## Proteins of spermatozoa from adult European perch (1 to 234 of 3054)

Sperm was stripped from mature male European perch (Perca fluviatilis) during the spawning season. The whole cells were lysed by sonication and their proteins measured by label-free mass spectrometry. Fish spermatozoa are motile, flagellated cells that rely on rapid energy supply during their short swimming phase.

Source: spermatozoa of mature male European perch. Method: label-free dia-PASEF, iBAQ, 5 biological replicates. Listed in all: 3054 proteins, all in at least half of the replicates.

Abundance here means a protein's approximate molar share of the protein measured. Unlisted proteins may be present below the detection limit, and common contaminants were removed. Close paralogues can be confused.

creatine kinase (PFLUV_G00228740): 3%; Carbonic anhydrase 4 (A0A6A5DW84): 2.6%; Tubulin alpha chain (A0A6A5ECM3): 2.1%; Peroxiredoxin-2 (A0A6A5FS24): 2%; Tubulin beta chain (A0A6A5E4Q1): 1.9%; Adenylate kinase isoenzyme 1 (A0A6A5ETY1): 1.9%; Apolipoprotein A-II (PFLUV_G00087590): 1.9%; Calmodulin (calm): 1.8%; Ig-like domain-containing protein (PFLUV_G00196480): 1.8%; Dynein light chain roadblock (A0A6A5EBS8): 1.8%; Thioredoxin (PFLUV_G00166630): 1.7%; Fatty acid binding protein H6 isoform (C3UZX0): 1.7%; Superoxide dismutase (PFLUV_G00191480): 1.4%; c-Myc-binding protein (PFLUV_G00159050): 1.2%; Glyceraldehyde-3-phosphate dehydrogenase (A0A484DAM5): 1.1%.
Uncharacterized protein (PFLUV_G00126930): 1.1%; Cilia- and flagella-associated protein 45 (A0A6A5FH62): 1.1%; Peroxiredoxin-5 (A0A6A5ET05): 1%; Tubulin beta chain (A0A6A5FGE6): 1%; Ubiquitin carboxyl-terminal hydrolase (A0A6A5FS16): 0.98%; Protein dpy-30 homolog (EPR50_G00010400): 0.86%; Cytochrome c domain-containing protein (PFLUV_G00220160): 0.82%; 14-3-3 domain-containing protein (A0A6A5FCT5): 0.74%; Cytochrome c oxidase subunit (A0A6A5EUE2): 0.7%; Iron-binding zinc finger CDGSH type domain-containing protein (A0A6A5F240): 0.69%; Prostaglandin E synthase 3 (A0A484D4Q2): 0.67%; Ribose-phosphate pyrophosphokinase N-terminal domain-containing protein (A0A6A5DMZ9): 0.67%; Axonemal dynein light intermediate polypeptide 1 (A0A6A5F4K3): 0.67%; Prostaglandin E synthase 3 (A0A6A5FFB5): 0.67%; RanBD1 domain-containing protein (A0A6A5F2Q6): 0.66%.
ATP synthase subunit beta (A0A484C2D2): 0.66%; Adenosylhomocysteinase (A0A6A5FEQ0): 0.65%; Lamin B2 (PFLUV_G00114150): 0.6%; Enkurin domain-containing protein (EPR50_G00226530): 0.56%; Apolipoprotein M (PFLUV_G00160960): 0.54%; Metallo-beta-lactamase domain-containing protein (A0A6A5FC14): 0.52%; H15 domain-containing protein (A0A6A5E8N5): 0.51%; ADF-H domain-containing protein (A0A6A5F6Z5): 0.51%; RIB43A-like with coiled-coils protein 1 (PFLUV_G00058900): 0.5%; Isochorismatase-like domain-containing protein (PFLUV_G00086190): 0.48%; H15 domain-containing protein (PFLUV_G00050990): 0.48%; L-fucose mutarotase (A0A6A5E9S2): 0.48%; Dynein light chain 1, axonemal (A0A6A5E8T3): 0.46%; Serotransferrin (PFLUV_G00136170): 0.44%; Proteasome subunit beta (A0A484CE88): 0.44%.
Transitional endoplasmic reticulum ATPase (A0A484DC86): 0.44%; 10 kDa heat shock protein, mitochondrial (HSP10): 0.43%; ATP synthase peripheral stalk subunit F6 (A0A6A5DWH3): 0.43%; H15 domain-containing protein (PFLUV_G00260850): 0.41%; Cytochrome b5 heme-binding domain-containing protein (A0A6A5EKA8): 0.41%; Proteasome subunit beta (A0A6A5E0C6): 0.4%; Malate dehydrogenase (EPR50_G00010890): 0.39%; Lipocalin/cytosolic fatty-acid binding domain-containing protein (PFLUV_G00161070): 0.39%; phosphopyruvate hydratase (A0A6A5EMP1): 0.39%; Cystatin domain-containing protein (PFLUV_G00114250): 0.38%; Meiosis-specific nuclear structural protein 1 (PFLUV_G00032660): 0.38%; Heme-binding protein soul5, like (A0A6A5FQS5): 0.37%; NTF2-related export protein (A0A6A5F339): 0.35%; Peroxiredoxin-6 (A0A6A5EZ62): 0.35%; Vta1/callose synthase N-terminal domain-containing protein (A0A6A5EDE1): 0.35%.
Tubulin alpha chain (A0A6A5FL03): 0.34%; Beta-actin (A0A6A5ET83): 0.34%; Tumor protein D52 (A0A6A5ERA9): 0.33%; Tyrosine specific protein phosphatases domain-containing protein (A0A484D4Q1): 0.32%; Ribulose-phosphate 3-epimerase (A0A6A5EK28): 0.32%; protein deglycase (A0A6A5FKA7): 0.32%; U6 snRNA-associated Sm-like protein LSm3 (A0A6A5ES85): 0.31%; Ribose-phosphate pyrophosphokinase N-terminal domain-containing protein (A0A484CF76): 0.31%; Vesicle-associated membrane protein-associated protein A (A0A484CQW9): 0.31%; 78 kDa glucose-regulated protein (A0A484CDS0): 0.3%; MSP domain-containing protein (A0A6A5FCZ4): 0.29%; Rho GDP-dissociation inhibitor 1 (A0A484CH60): 0.29%; Mitochondrial import inner membrane translocase subunit (A0A6A5E7F4): 0.28%; Uncharacterized protein (PFLUV_G00160970): 0.28%; ATP synthase subunit d, mitochondrial (PFLUV_G00006610): 0.28%.
14-3-3 domain-containing protein (A0A6A5E6X5): 0.28%; 3-methyl-2-oxobutanoate dehydrogenase (2-methylpropanoyl-transferring) (A0A6A5FA95): 0.27%; BCL2 like 13 (A0A484D2T7): 0.27%; Protein Flattop (A0A484D6K1): 0.27%; SUEL-type lectin domain-containing protein (A0A6A5FAD3): 0.27%; Stress-induced-phosphoprotein 1 (A0A6A5DVG3): 0.27%; TCTP domain-containing protein (PFLUV_G00143280): 0.26%; Rhodanese domain-containing protein (PFLUV_G00124020): 0.26%; Ig-like domain-containing protein (PFLUV_G00268160): 0.26%; Proteasome subunit alpha type (A0A6A5EPW7): 0.25%; Cystatin fetuin-A-type domain-containing protein (PFLUV_G00132650): 0.25%; Radial spoke head protein 3 homolog (PFLUV_G00214750): 0.25%; Proteasome subunit alpha type (A0A6A5F8F6): 0.24%; RIB43A-like with coiled-coils protein 2 (A0A6A5FFZ5): 0.24%; Nudix hydrolase domain-containing protein (PFLUV_G00266590): 0.24%.
peptidylprolyl isomerase (PFLUV_G00126440): 0.23%; Cystatin domain-containing protein (A0A6A5DRU5): 0.23%; Ig-like domain-containing protein (PFLUV_G00169810): 0.22%; ATP synthase subunit e, mitochondrial (A0A6A5FDJ0): 0.22%; Translin (A0A6A5EKP7): 0.22%; Exonuclease domain-containing protein (A0A6A5EJB4): 0.22%; Phosphoglycerate mutase (A0A6A5FQV9): 0.22%; Uncharacterized protein (PFLUV_G00213740): 0.22%; Apolipoprotein A-IV a (A0A6A5F020): 0.21%; Nucleoside diphosphate kinase (A0A6A5E7R8): 0.21%; Radial spoke head component 4A (A0A6A5FA03): 0.21%; Proteasome subunit alpha type (A0A6A5FDZ3): 0.2%; Tubulin beta chain (A0A6A5F5D2): 0.2%; Peptidyl-prolyl cis-trans isomerase (PFLUV_G00068720): 0.2%; peptidylprolyl isomerase (PFLUV_G00134260): 0.2%.
ATP synthase subunit alpha (A0A6A5FCK6): 0.19%; Cytosol aminopeptidase domain-containing protein (PFLUV_G00072660): 0.19%; BBSome-interacting protein 1 (A0A484DLX6): 0.19%; Myeloid leukemia factor 1 (A0A6A5FNV6): 0.19%; Nuclear transport factor 2 (A0A6A5FCE2): 0.18%; Ras-related protein Rab-10 (A0A6A5ECR9): 0.18%; Ubiquitin carboxyl-terminal hydrolase (A0A6A5F3B8): 0.18%; Histidine kinase/HSP90-like ATPase domain-containing protein (A0A484CAQ6): 0.18%; 14-3-3 domain-containing protein (A0A6A5F9G6): 0.18%; Uncharacterized protein (A0A6A5F0T3): 0.18%; EF-hand domain-containing family member C2 (A0A6A5EXB7): 0.18%; peptidylprolyl isomerase (A0A6A5E8Z2): 0.17%; Peptidyl-prolyl cis-trans isomerase (PFLUV_G00205570): 0.17%; Uncharacterized protein (A0A6A5EK86): 0.17%; AFP-like domain-containing protein (PFLUV_G00006730): 0.17%.
Protein disulfide-isomerase (A0A6A5FSA1): 0.16%; Calponin-homology (CH) domain-containing protein (A0A6A5E5B9): 0.16%; FXYD domain-containing ion transport regulator (A0A6A5FAI8): 0.16%; Nucleoside diphosphate kinase homolog 7 (A0A6A5FDE5): 0.16%; BolA-like protein 2 (PFLUV_G00162550): 0.16%; GTP-binding nuclear protein Ran (A0A6A5F7E5): 0.16%; Cytochrome c oxidase subunit 5A, mitochondrial (A0A6A5EC81): 0.16%; Cilia- and flagella-associated protein 77 (PFLUV_G00068380): 0.16%; Aldehyde dehydrogenase domain-containing protein (A0A6A5E4H5): 0.16%; Cell division control protein 42 homolog (A0A6A5FKX0): 0.15%; Enoyl-CoA hydratase, mitochondrial (A0A6A5EIE9): 0.15%; PARK2 co-regulated (A0A484CB96): 0.15%; Adenosine 5'-monophosphoramidase HINT1 (A0A6A5E8R8): 0.15%; Programmed cell death protein 5 (A0A6A5FNV0): 0.15%; RIIa domain-containing protein (A0A484DHD1): 0.14%.
Sjogren syndrome nuclear autoantigen 1 (A0A6A5EN06): 0.14%; Fatty acid-binding protein, heart (PFLUV_G00155310): 0.14%; Heat shock cognate 70 (PFLUV_G00023950): 0.14%; LTD domain-containing protein (PFLUV_G00028160): 0.14%; Dynein light chain Tctex-type 1 (A0A6A5ECT3): 0.13%; Isocitrate dehydrogenase (A0A6A5F898): 0.13%; 60 kDa heat shock protein, mitochondrial (PFLUV_G00149460): 0.13%; Outer dynein arm-docking complex subunit 4 (A0A6A5EZ27): 0.13%; IF rod domain-containing protein (PFLUV_G00197310): 0.13%; Triosephosphate isomerase (A0A6A5FEC2): 0.13%; Proteasome subunit beta (A0A6A5FND1): 0.13%; c-Myc-binding protein (A0A6A5F8D4): 0.13%; NIF3-like protein 1 (A0A6A5E119): 0.13%; Prefoldin subunit 4 (A0A6A5EL56): 0.13%; Citrate synthase (PFLUV_G00054550): 0.13%.
thioredoxin-dependent peroxiredoxin (A0A6A5F3N5): 0.12%; Apple domain-containing protein (A0A6A5E0E0): 0.12%; Tctex1 domain-containing protein 1 (A0A6A5F3P2): 0.12%; Mitochondrial import inner membrane translocase subunit (A0A6A5EUH1): 0.12%; Cilia- and flagella-associated protein 53 (A0A484CMM5): 0.12%; UMP-CMP kinase (A0A6A5EZG9): 0.12%; creatine kinase (PFLUV_G00218300): 0.12%; Proteasome subunit beta (A0A6A5F0N9): 0.12%; Anterior gradient 1 (A0A6A5E289): 0.12%; Uncharacterized protein (A0A6A5EVS8): 0.12%; small monomeric GTPase (A0A484C603): 0.11%; Dehydrogenase/reductase SDR family member 11 (A0A6A5ES81): 0.11%; Retinal rod rhodopsin-sensitive cGMP 3',5'-cyclic phosphodiesterase subunit delta (A0A6A5F9K4): 0.11%; Malate dehydrogenase (A0A6A5EEF0): 0.11%; Hypoxanthine phosphoribosyltransferase (A0A6A5F234): 0.11%.
Activated RNA polymerase II transcriptional coactivator p15 (A0A484DCN0): 0.11%; 14-3-3 protein epsilon (A0A6A5FJY5): 0.11%; Glycine cleavage system H protein (A0A6A5EBW8): 0.11%; Peptidyl-prolyl cis-trans isomerase (A0A6A5FAX8): 0.11%; Cytochrome b-c1 complex subunit 6 (A0A6A5EYN3): 0.1%; Tubulin alpha chain (A0A6A5EL11): 0.1%; UBC core domain-containing protein (A0A6A5E0F4): 0.1%; Proteasome subunit alpha type (A0A484CGB0): 0.1%; Carbonyl reductase 1 (A0A6A5DRL8): 0.1%; ATP synthase subunit f, mitochondrial (A0A6A5ELI5): 0.1%; NADH dehydrogenase [ubiquinone] 1 beta subcomplex subunit 4 (A0A6A5EAA7): 0.099%; Enoyl-CoA delta isomerase 1, mitochondrial (A0A484CI16): 0.099%; J domain-containing protein (PFLUV_G00193750): 0.097%; Ras-related protein Rab-1A (A0A6A5EZG8): 0.097%; Ribokinase (A0A6A5DYV9): 0.096%.
ATP synthase subunit e, mitochondrial (A0A6A5EEG3): 0.095%; glutathione transferase (A0A6A5EMU7): 0.095%; Serotransferrin (tf): 0.095%; peptidyl-tRNA hydrolase (PFLUV_G00195300): 0.095%; Coiled-coil domain-containing protein 151 (A0A6A5EHJ6): 0.094%; Importin N-terminal domain-containing protein (A0A484C130): 0.093%; Tektin (PFLUV_G00158980): 0.093%; Pterin-4-alpha-carbinolamine dehydratase (A0A6A5EPP4): 0.092%; Charged multivesicular body protein 6 (A0A484C256): 0.092%; acetyl-CoA C-acetyltransferase (A0A6A5E8C8): 0.092%; NADH dehydrogenase [ubiquinone] iron-sulfur protein 6, mitochondrial (A0A6A5EK76): 0.092%; Adenylate kinase 2, mitochondrial (AK2): 0.091%; Ras-related C3 botulinum toxin substrate 3 (A0A6A5EK22): 0.091%; Dynein light chain roadblock (A0A6A5FQ00): 0.09%; Annexin (A0A6A5EB36): 0.09%.
Globin domain-containing protein (PFLUV_G00178600): 0.089%; Aconitate hydratase, mitochondrial (A0A6A5DWR1): 0.088%; Ubiquitin-like domain-containing protein (A0A484DF37): 0.088%; Protein FAM136A (A0A6A5EGQ1): 0.087%; DJ-1/PfpI domain-containing protein (A0A6A5EP55): 0.086%; Aspartyl aminopeptidase (A0A6A5DYM8): 0.085%; Peptidyl-prolyl cis-trans isomerase (A0A6A5ECH6): 0.084%; NADH dehydrogenase [ubiquinone] 1 beta subcomplex subunit 7 (A0A6A5F0D6): 0.083%; Uncharacterized protein (PFLUV_G00124070): 0.083%; PLD phosphodiesterase domain-containing protein (PFLUV_G00117360): 0.082%; glutamate dehydrogenase (A0A6A5E567): 0.08%; Transmembrane protein 230 (A0A6A5FL58): 0.079%; ornithine carbamoyltransferase (A0A6A5F363): 0.077%; Drebrin-like protein (A0A6A5F4R4): 0.076%; Prefoldin subunit 2 (A0A6A5ENW1): 0.076%.
Armadillo repeat-containing domain-containing protein (A0A6A5E9P8): 0.075%; UBX domain-containing protein (A0A6A5EQX4): 0.075%; F5/8 type C domain-containing protein (EPR50_G00104900): 0.074%; Lipocalin/cytosolic fatty-acid binding domain-containing protein (PFLUV_G00198750): 0.073%; Lactoylglutathione lyase (A0A6A5ESC6): 0.073%; methylmalonate-semialdehyde dehydrogenase (CoA acylating) (A0A484C8D6): 0.073%; Proteasome subunit beta (PFLUV_G00206130): 0.073%; ADF-H domain-containing protein (A0A484CMT1): 0.072%; ATP synthase subunit d, mitochondrial (A0A6A5EMH4): 0.072%; aldehyde dehydrogenase (NAD(+)) (A0A6A5E9K4): 0.071%; small monomeric GTPase (A0A484BZS9): 0.07%; EF-hand domain-containing protein (A0A6A5FCN2): 0.069%; Thimet oligopeptidase (PFLUV_G00105700): 0.069%; creatine kinase (EPR50_G00209180): 0.069%; EF-hand domain-containing protein (A0A6A5EVZ0): 0.069%.
Nucleosome assembly protein 1-like 4a (A0A6A5EY51): 0.069%; Thioredoxin domain-containing protein (A0A6A5EGG1): 0.068%; Transketolase (A0A6A5FD52): 0.068%; Prosaposin (PFLUV_G00224770): 0.067%; ATP synthase subunit O, mitochondrial (PFLUV_G00121660): 0.067%; L-lactate dehydrogenase (A0A6A5ECW5): 0.066%; Proteasome subunit alpha type (EPR50_G00200790): 0.066%; SAP domain-containing protein (A0A6A5FIM8): 0.066%; AAA+ ATPase domain-containing protein (A0A6A5FNY6): 0.065%.

Creatine kinase, adenylate kinase 1 and carbonic anhydrase 4 rank near the top, alongside tubulins and axonemal components. These axonemal components include dynein light chains, cilia- and flagella-associated protein 45 and RIB43A-like protein. Apolipoproteins and serotransferrin most likely come from seminal plasma.